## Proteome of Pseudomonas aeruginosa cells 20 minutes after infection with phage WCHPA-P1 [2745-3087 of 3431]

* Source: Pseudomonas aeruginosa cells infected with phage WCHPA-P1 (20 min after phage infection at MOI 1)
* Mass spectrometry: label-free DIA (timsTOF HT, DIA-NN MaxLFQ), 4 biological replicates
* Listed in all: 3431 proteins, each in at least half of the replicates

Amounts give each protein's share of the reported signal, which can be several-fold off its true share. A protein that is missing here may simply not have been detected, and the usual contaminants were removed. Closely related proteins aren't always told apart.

2745. Alginate biosynthesis protein AlgZ/FimS (algZ): 16 ppm
2746. Uncharacterized protein (PA4027): 16 ppm
2747. Probable transcriptional regulator (PA4902): 16 ppm
2748. Histidine kinase (PA3207): 16 ppm
2749. Diguanylate cyclase (PA1181): 16 ppm
2750. histidine kinase (rocS1): 16 ppm
2751. diguanylate cyclase (PA4332): 16 ppm
2752. Type II secretion system protein J (xcpW): 16 ppm
2753. Probable short-chain dehydrogenase (PA1649): 16 ppm
2754. 2Fe-2S ferredoxin (fdx): 16 ppm
2755. Multidrug resistance operon repressor (mexR): 16 ppm
2756. Coenzyme PQQ synthesis protein F (pqqF): 16 ppm
2757. DUF2334 domain-containing protein (PA4312): 16 ppm
2758. Flagellar hook-associated protein 1 (flgK): 16 ppm
2759. HutD family protein (PA5104): 16 ppm
2760. Cytochrome c domain-containing protein (PA4371): 16 ppm
2761. VWFA domain-containing protein (PA3074): 16 ppm
2762. N-acetylmuramoyl-L-alanine amidase (ampDh3): 16 ppm
2763. Ribosomal protein S3AE (PA4111): 16 ppm
2764. Probable major facilitator superfamily (MFS) transporter (PA0458): 16 ppm
2765. DUF2782 domain-containing protein (PA5494): 16 ppm
2766. SPOR domain-containing protein (PA4278): 16 ppm
2767. 3-oxoacyl-[acyl-carrier-protein] synthase 2 (fabF2): 16 ppm
2768. LysM domain-containing protein (PA0667): 16 ppm
2769. Methylthioribulose-1-phosphate dehydratase (mtnB): 16 ppm
2770. Flavin prenyltransferase UbiX (ubiX): 16 ppm
2771. Uncharacterized protein (PA1063): 16 ppm
2772. Probable short-chain dehydrogenase (PA5524): 16 ppm
2773. Probable transmembrane sensor (PA1364): 16 ppm
2774. Probable two-component response regulator (PA0601): 16 ppm
2775. Peptidyl-prolyl cis-trans isomerase (PA3717): 16 ppm
2776. USG-1 protein homolog (usg): 16 ppm
2777. mannose-1-phosphate guanylyltransferase (wbpW): 16 ppm
2778. DUF465 domain-containing protein (PA4611): 16 ppm
2779. 7-carboxy-7-deazaguanine synthase (queE): 16 ppm
2780. Probable acyl-CoA thiolase (PA1736): 16 ppm
2781. CBS domain-containing protein (PA0250): 16 ppm
2782. Phosphoglycolate phosphatase 1 (gph1): 16 ppm
2783. Isochorismatase-like domain-containing protein (PA3066): 16 ppm
2784. Probable two-component response regulator (PA0179): 16 ppm
2785. Probable 3-hydroxyisobutyrate dehydrogenase (PA3312): 16 ppm
2786. Anthranilate--CoA ligase (pqsA): 16 ppm
2787. Large ribosomal RNA subunit accumulation protein YceD (PA2971): 16 ppm
2788. Probable transporter (PA2653): 16 ppm
2789. Stress response kinase A (srkA): 16 ppm
2790. Transcriptional activator GpuR (gpuR): 16 ppm
2791. 3'-phosphate/5'-hydroxy nucleic acid ligase (PA5471): 15 ppm
2792. Dephospho-CoA kinase (coaE): 15 ppm
2793. Transcriptional regulatory protein AruR (aruR): 15 ppm
2794. Abasic site processing protein (PA4634): 15 ppm
2795. AAA family ATPase (PA2875): 15 ppm
2796. Cardiolipin synthase A (clsA): 15 ppm
2797. Multidrug transporter (PA3881): 15 ppm
2798. Probable amidotransferase (PA1742): 15 ppm
2799. Cyclohexadienyl dehydratase (pheC): 15 ppm
2800. Chitin-binding protein CbpD (cbpD): 15 ppm
2801. 6-phosphogluconolactonase (pgl): 15 ppm
2802. Probable transcriptional regulator (PA5293): 15 ppm
2803. Cytochrome c biogenesis ATP-binding export protein CcmA (ccmA): 15 ppm
2804. 2-dehydropantoate 2-reductase (panE): 15 ppm
2805. DUF306 domain-containing protein (PA0925): 15 ppm
2806. Probable Resistance-Nodulation-Cell Division (RND) efflux transporter (PA2526): 15 ppm
2807. UvrABC system protein C (uvrC): 15 ppm
2808. Probable hydrolase (PA1621): 15 ppm
2809. CoA transferase (PA1188): 15 ppm
2810. Probable chemoreceptor glutamine deamidase CheD (cheD): 15 ppm
2811. Probable transcriptional regulator (PA2206): 15 ppm
2812. Probable cytochrome c (PA1600): 15 ppm
2813. Probable transcriptional regulator (PA0528): 15 ppm
2814. HPt domain-containing protein (PA3345): 15 ppm
2815. 4-diphosphocytidyl-2-C-methyl-D-erythritol kinase (ispE): 15 ppm
2816. Luciferase-like domain-containing protein (PA4155): 15 ppm
2817. Probable cysteine desulfurase (csd): 15 ppm
2818. Chemotaxis protein MotB (motB): 15 ppm
2819. LysM domain-containing protein (PA4924): 15 ppm
2820. CN hydrolase domain-containing protein (PA3598): 15 ppm
2821. Uncharacterized protein (PA4927): 15 ppm
2822. AB hydrolase-1 domain-containing protein (PA2764): 15 ppm
2823. Probable acyl-CoA dehydrogenase (PA1535): 15 ppm
2824. Probable transcriptional regulator (PA2921): 15 ppm
2825. Anthranilate synthase component 2 (trpG): 15 ppm
2826. D-lactate dehydrogenase (Fermentative) (ldhA): 15 ppm
2827. Probable two-component response regulator (PA4381): 15 ppm
2828. 287.24866.peg.58: 15 ppm
2829. Probable beta-lactamase (PA5514): 15 ppm
2830. Murein tetrapeptide carboxypeptidase (PA5198): 15 ppm
2831. SRPBCC family protein (PA3847): 15 ppm
2832. N-acetyltransferase domain-containing protein (PA1943): 15 ppm
2833. Probable two-component response regulator (PA2572): 15 ppm
2834. Glutathione peroxidase (PA0838): 15 ppm
2835. Probable periplasmic polyamine binding protein (PA0295): 14 ppm
2836. Secretion protein MttC (mttC): 14 ppm
2837. Transglutaminase-like domain-containing protein (PA4926): 14 ppm
2838. histidine kinase (PA1243): 14 ppm
2839. Pyochelin synthetase PchF (pchF): 14 ppm
2840. 287.24866.peg.57: 14 ppm
2841. Fumarylacetoacetase-like C-terminal domain-containing protein (PA0318): 14 ppm
2842. Sulfatase (PA0924): 14 ppm
2843. Probable aromatic hydrocarbon reductase (PA5236): 14 ppm
2844. Probable transcriptional regulator (PA4436): 14 ppm
2845. Uncharacterized protein (PA1531): 14 ppm
2846. Alginate biosynthesis protein AlgF (algF): 14 ppm
2847. PET hydrolase-like domain-containing protein (PA3076): 14 ppm
2848. Probable sulfatase (PA2333): 14 ppm
2849. TPM domain-containing protein (PA1450): 14 ppm
2850. LysE family translocator (PA2710): 14 ppm
2851. DUF58 domain-containing protein (PA3071): 14 ppm
2852. Pyochelin synthetase PchE (pchE): 14 ppm
2853. PqqA peptide cyclase (pqqE): 14 ppm
2854. TerC family protein (PA2549): 14 ppm
2855. HTH hxlR-type domain-containing protein (PA1374): 14 ppm
2856. Probable class III aminotransferase (PA4805): 14 ppm
2857. DUF4442 domain-containing protein (PA5222): 14 ppm
2858. Thioredoxin (PA4061): 14 ppm
2859. Probable transcriptional regulator (PA1315): 14 ppm
2860. Geranyltranstransferase (ispA): 14 ppm
2861. Probable N-acetylglucosamine-6-phosphate deacetylase (PA3758): 14 ppm
2862. histidine kinase (PA0930): 14 ppm
2863. N(G),N(G)-dimethylarginine dimethylaminohydrolase (PA1195): 14 ppm
2864. Bacteriophage N4 adsorption protein B (PA3740): 14 ppm
2865. Probable transcriptional regulator (PA1599): 14 ppm
2866. Probable ATP-dependent DNA helicase (PA3272): 14 ppm
2867. NosL protein (nosL): 14 ppm
2868. Probable transcriptional regulator (PA2267): 14 ppm
2869. Probable transcriptional regulator (PA1223): 14 ppm
2870. Probable transcriptional regulator (PA1235): 14 ppm
2871. Membrane-bound lytic murein transglycosylase D (mltD): 14 ppm
2872. Probable acetyltransferase (PA0249): 14 ppm
2873. Probable transcriptional regulator (PA2047): 14 ppm
2874. Probable transcriptional regulator (PA0739): 14 ppm
2875. Alkaline protease secretion protein AprF (aprF): 14 ppm
2876. Probable oxidoreductase (PA1500): 14 ppm
2877. DNA-3-methyladenine glycosylase II (alkA): 14 ppm
2878. Probable cytochrome c (PA2266): 14 ppm
2879. Thiol:disulfide interchange protein DsbE (dsbE): 14 ppm
2880. Glutathione-independent formaldehyde dehydrogenase (fdhA): 14 ppm
2881. Ribosomal protein L11 methyltransferase (prmA): 14 ppm
2882. 7-methyl-GTP pyrophosphatase (PA2972): 14 ppm
2883. Cell division protein ZapE (PA4539): 14 ppm
2884. HTH hxlR-type domain-containing protein (PA1607): 14 ppm
2885. S-adenosylmethionine decarboxylase proenzyme (speD): 14 ppm
2886. Transmembrane protein (PA0377): 14 ppm
2887. Ornithine utilization regulator (oruR): 14 ppm
2888. histidine kinase (PA0757): 14 ppm
2889. cytochrome-c oxidase (PA4133): 13 ppm
2890. Thiamine-phosphate synthase (thiE): 13 ppm
2891. N-acetyltransferase domain-containing protein (PA5144): 13 ppm
2892. Enterochelin esterase N-terminal domain-containing protein (PA2452): 13 ppm
2893. Methyltransferase (PA4059): 13 ppm
2894. Probable transcriptional regulator (PA0784): 13 ppm
2895. Efflux pump membrane transporter (PA3522): 13 ppm
2896. 2-aminoethylphosphonate--pyruvate transaminase (phnW): 13 ppm
2897. VacJ family lipoprotein (PA2800): 13 ppm
2898. UPF0102 protein PA4424 (PA4424): 13 ppm
2899. Lipoprotein (PA1132): 13 ppm
2900. Probable two-component response regulator (PA1157): 13 ppm
2901. Radical SAM core domain-containing protein (PA2956): 13 ppm
2902. Uncharacterized protein PA4490 (PA4490): 13 ppm
2903. C4-dicarboxylate ABC transporter (PA5545): 13 ppm
2904. S1 motif domain-containing protein (PA1116): 13 ppm
2905. NAD(P)(+) glycohydrolase toxin Tse6 (tse6): 13 ppm
2906. Probable transcriptional regulator (PA0120): 13 ppm
2907. GTP cyclohydrolase 1 type 2 homolog (PA4445): 13 ppm
2908. Probable RNA methyltransferase PA1839 (PA1839): 13 ppm
2909. Probable transcriptional regulator (PA0816): 13 ppm
2910. Class III (Anaerobic) ribonucleoside-triphosphate reductase subunit, NrdD (nrdD): 13 ppm
2911. Probable transcriptional regulator (PA0248): 13 ppm
2912. Probable transcriptional regulator (PA2115): 13 ppm
2913. Uncharacterized protein (PA0981): 13 ppm
2914. YihY/virulence factor BrkB family protein (PA2751): 13 ppm
2915. Probable transcriptional regulator (chpD): 13 ppm
2916. Lipoprotein (PA2205): 13 ppm
2917. ImpA N-terminal domain-containing protein (PA1656): 13 ppm
2918. Glycine cleavage system H protein 1 (gcvH1): 13 ppm
2919. DUF4893 domain-containing protein (PA1639): 13 ppm
2920. Fatty acid hydroxylase domain-containing protein (PA2122): 13 ppm
2921. 4-carboxymuconolactone decarboxylase (pcaC): 13 ppm
2922. Probable periplasmic spermidine/putrescine-binding protein (PA2711): 13 ppm
2923. Glycine dehydrogenase (decarboxylating) 2 (gcvP2): 13 ppm
2924. N-acetyltransferase domain-containing protein (PA2455): 13 ppm
2925. PasA protein (PA3010): 13 ppm
2926. Glutathione peroxidase (PA1287): 13 ppm
2927. Probable transcriptional regulator (PA0306): 13 ppm
2928. Probable GMC-type oxidoreductase (PA3710): 13 ppm
2929. Metal-dependent hydrolase (PA0830): 13 ppm
2930. Ferrichrome receptor FiuA (fiuA): 13 ppm
2931. Transcriptional regulator CatR (catR): 13 ppm
2932. D-ribose/D-allose-binding protein (rbsB): 13 ppm
2933. Alpha/beta hydrolase (PA2661): 13 ppm
2934. Probable transcriptional regulator (PA5157): 13 ppm
2935. Probable transcriptional regulator (PA2316): 13 ppm
2936. Membrane protein component of ABC ribose transporter (rbsC): 13 ppm
2937. Probable transcriptional regulator (PA2556): 13 ppm
2938. asparagine synthase (glutamine-hydrolyzing) (phzH): 13 ppm
2939. Peptidase M48, Ste24p (PA2285): 13 ppm
2940. Xanthine dehydrogenase accessory protein XdhC (PA1522): 13 ppm
2941. Putative hydro-lyase PA2116 (PA2116): 13 ppm
2942. Probable major facilitator superfamily (MFS) transporter (PA0246): 13 ppm
2943. Pyrimidine/purine nucleoside phosphorylase (ppnP): 13 ppm
2944. Uncharacterized protein (PA2928): 13 ppm
2945. Probable short-chain dehydrogenase (PA1537): 13 ppm
2946. Probable hydrolase (PA2419): 13 ppm
2947. Probable ATP-binding component of ABC transporter (PA3187): 13 ppm
2948. Poly(3-hydroxyalkanoate) granule-associated protein PhaI (PA5061): 13 ppm
2949. Lipoprotein (PA0556): 13 ppm
2950. Probable sulfate transporter (PA1647): 13 ppm
2951. DUF934 domain-containing protein (PA4129): 12 ppm
2952. Probable acyl-CoA dehydrogenase (PA1284): 12 ppm
2953. Gluconate 2-dehydrogenase subunit 3 family protein (PA2264): 12 ppm
2954. Methyltransferase domain-containing protein (PA1216): 12 ppm
2955. DUF4340 domain-containing protein (PA4040): 12 ppm
2956. DUF2185 domain-containing protein (PA2504): 12 ppm
2957. Probable transcriptional regulator (PA0864): 12 ppm
2958. Flagellar hook-length control protein-like C-terminal domain-containing protein (PA1474): 12 ppm
2959. Uncharacterized protein (PA2720): 12 ppm
2960. MOSC domain-containing protein (PA0529): 12 ppm
2961. Probable hydrolase (PA5177): 12 ppm
2962. Oligoribonuclease (orn): 12 ppm
2963. MmgE/PrpD family protein (PA0881): 12 ppm
2964. Phosphatase NudJ (nudJ): 12 ppm
2965. Chromosome partitioning protein ParB (PA4384): 12 ppm
2966. Probable GABA permease (bauD): 12 ppm
2967. Luciferase-like domain-containing protein (PA2598): 12 ppm
2968. OspR (ospR): 12 ppm
2969. NAD(P)H-dependent anabolic L-arginine dehydrogenase DauB (dauB): 12 ppm
2970. Cold shock-like protein CspD (cspD): 12 ppm
2971. Glycoside hydrolase family 19 protein (PA0629): 12 ppm
2972. DUF4136 domain-containing protein (PA4791): 12 ppm
2973. Probable oxidoreductase (PA3534): 12 ppm
2974. NAD(P)H dehydrogenase (quinone) (PA0949): 12 ppm
2975. Thymidylate synthase (PA0168): 12 ppm
2976. Alanyl-transfer RNA synthetases family profile domain-containing protein (PA2106): 12 ppm
2977. Uncharacterized protein (PA4577): 12 ppm
2978. MCM domain-containing protein (PA5290): 12 ppm
2979. RidA family protein (PA5303): 12 ppm
2980. Carboxyltransferase domain-containing protein (PA4509): 12 ppm
2981. Polyhydroxybutyrate depolymerase (PA0543): 12 ppm
2982. EamA domain-containing protein (PA3222): 12 ppm
2983. Peptidoglycan-binding protein CsiV (PA3003): 12 ppm
2984. Peroxisomal trans-2-enoyl-CoA reductase (atuB): 12 ppm
2985. Translocator outer membrane protein PopD (popD): 12 ppm
2986. Probable transcriptional regulator (PA2692): 12 ppm
2987. Class III (Anaerobic) ribonucleoside-triphosphate reductase activating protein, 'activase', NrdG (nrdG): 12 ppm
2988. Alkaline protease secretion protein AprE (aprE): 12 ppm
2989. Acyltransferase 3 domain-containing protein (PA4338): 12 ppm
2990. ATP-dependent dethiobiotin synthetase BioD (bioD): 12 ppm
2991. Probable HIT family protein (PA3295): 12 ppm
2992. Polyamine transport protein PotC (potC): 12 ppm
2993. Probable transcriptional regulator (PA3215): 12 ppm
2994. Cyclic di-GMP phosphodiesterase PA4781 (PA4781): 12 ppm
2995. Probable transcriptional regulator (PA3594): 12 ppm
2996. Mechanosensitive ion channel family protein (PA5121): 12 ppm
2997. Protein-glutamine gamma-glutamyltransferase (tgpA): 12 ppm
2998. Type VI secretion system contractile sheath small subunit (PA1657): 12 ppm
2999. D-aminoacyl-tRNA deacylase (dtd): 12 ppm
3000. Aliphatic amidase (amiE): 12 ppm
3001. Type IV / VI secretion system DotU domain-containing protein (PA1668): 12 ppm
3002. Probable oxidoreductase (PA5181): 12 ppm
3003. DUF1285 domain-containing protein (PA2954): 12 ppm
3004. Probable transcriptional regulator (PA5189): 12 ppm
3005. CN hydrolase domain-containing protein (PA3797): 12 ppm
3006. Fatty acid hydroxylase domain-containing protein (PA1897): 12 ppm
3007. Amidohydrolase 3 domain-containing protein (PA2448): 12 ppm
3008. histidine kinase (PA1396): 12 ppm
3009. Probable permease of ABC iron transporter (PA5216): 12 ppm
3010. Probable transcriptional regulator (PA0218): 12 ppm
3011. Probable decarboxylase (PA2035): 12 ppm
3012. Probable hemin degrading factor (PA4709): 11 ppm
3013. Aminotransferase class V domain-containing protein (PA0813): 11 ppm
3014. HTH-type transcriptional regulator ArgP (argP): 11 ppm
3015. Bacteriophage tail tape measure C-terminal domain-containing protein (PA0636): 11 ppm
3016. Probable transcriptional regulator (PA2758): 11 ppm
3017. AmbD (ambD): 11 ppm
3018. Probable transcriptional regulator (PA5029): 11 ppm
3019. Uncharacterized protein (PA4795): 11 ppm
3020. Transcriptional regulator AguR (aguR): 11 ppm
3021. TIGR02270 family protein (PA0101): 11 ppm
3022. DUF2135 domain-containing protein (PA4487): 11 ppm
3023. ABC-2 type transporter transmembrane domain-containing protein (PA3401): 11 ppm
3024. DUF1329 domain-containing protein (PA3421): 11 ppm
3025. Probable transcriptional regulator (PA0547): 11 ppm
3026. Probable acyl-CoA dehydrogenase (PA0879): 11 ppm
3027. DhcR, transcriptional regulator (dhcR): 11 ppm
3028. Type 3 secretion system secretin (pscC): 11 ppm
3029. Multiple virulence factor regulator MvfR (mvfR): 11 ppm
3030. Acyl-homoserine-lactone synthase (rhlI): 11 ppm
3031. Probable transcriptional regulator (PA2696): 11 ppm
3032. Methyltransferase domain-containing protein (PA2454): 11 ppm
3033. DUF403 domain-containing protein (PA1731): 11 ppm
3034. Immunity protein 52 domain-containing protein (PA3908): 11 ppm
3035. Putative S-adenosylmethionine-dependent methyltransferase RcsF (rcsF): 11 ppm
3036. Secreted protein (PA3318): 11 ppm
3037. Probable enoyl-CoA hydratase/isomerase (PA4330): 11 ppm
3038. Class I SAM-dependent methyltransferase (PA3335): 11 ppm
3039. DUF2867 domain-containing protein (PA5318): 11 ppm
3040. Lipoprotein (PA3698): 11 ppm
3041. PhoU domain-containing protein (PA5473): 11 ppm
3042. Anthranilate synthase component 1, pyocyanine specific (phnA): 11 ppm
3043. DNA polymerase (polB): 11 ppm
3044. Chemotaxis protein methyltransferase 2 (cheR2): 11 ppm
3045. NfeD-like C-terminal domain-containing protein (PA5211): 11 ppm
3046. FUSC family protein (PA3893): 11 ppm
3047. Probable transcriptional regulator (PA0159): 11 ppm
3048. Probable transcriptional regulator (PA1663): 11 ppm
3049. HTH merR-type domain-containing protein (PA3322): 11 ppm
3050. PucR family transcriptional regulator (PA1915): 11 ppm
3051. Probable bacteriophage protein (PA0618): 11 ppm
3052. N-acetyltransferase domain-containing protein (PA1885): 11 ppm
3053. Metallo-beta-lactamase domain-containing protein (PA3037): 11 ppm
3054. Probable transcriptional regulator (PA0839): 11 ppm
3055. NADAR domain-containing protein (PA4580): 11 ppm
3056. HAD-IB family hydrolase (PA1143): 11 ppm
3057. Probable transcriptional regulator (PA2497): 11 ppm
3058. Probable oxidoreductase (PA2379): 11 ppm
3059. Carboxymuconolactone decarboxylase-like domain-containing protein (PA2331): 11 ppm
3060. Type VI secretion protein (PA2364): 11 ppm
3061. YgjP-like metallopeptidase domain-containing protein (PA0560): 11 ppm
3062. Probable transcriptional regulator (PA5116): 11 ppm
3063. Probable transcriptional regulator (PA0275): 11 ppm
3064. Probable transcriptional regulator (PA2383): 11 ppm
3065. Putative quercetin 2,3-dioxygenase PA3240 (PA3240): 11 ppm
3066. Probable transcriptional regulator (PA2917): 11 ppm
3067. Macro domain-containing protein (PA1746): 10 ppm
3068. Probable thiol:disulfide interchange protein (PA2477): 10 ppm
3069. Probable outer membrane protein (PA3521): 10 ppm
3070. PslL (pslK): 10 ppm
3071. AAA domain-containing protein (PA5028): 10 ppm
3072. Probable pyridoxal-phosphate dependent enzyme (PA2062): 10 ppm
3073. Thiol:disulfide interchange protein DsbD 2 (dsbD2): 10 ppm
3074. Probable cytochrome P450 (PA2475): 10 ppm
3075. HTH-type transcriptional activator AmpR (ampR): 10 ppm
3076. DUF1835 domain-containing protein (PA4816): 10 ppm
3077. nicotinamidase (PA4918): 10 ppm
3078. L-sorbosone dehydrogenase (PA2414): 10 ppm
3079. Pyochelin synthase PchD (pchD): 10 ppm
3080. Methylated-DNA--protein-cysteine methyltransferase (ogt): 10 ppm
3081. Probable quinone oxidoreductase (PA2680): 10 ppm
3082. Uricase PuuD (PA2366): 10 ppm
3083. Urease accessory protein UreE (ureE): 10 ppm
3084. DNA polymerase III subunit chi (holC): 10 ppm
3085. DUF502 domain-containing protein (PA5151): 10 ppm
3086. Flagellar hook-length control protein-like C-terminal domain-containing protein (PA1441): 10 ppm
3087. Uncharacterized protein (PA2046): 10 ppm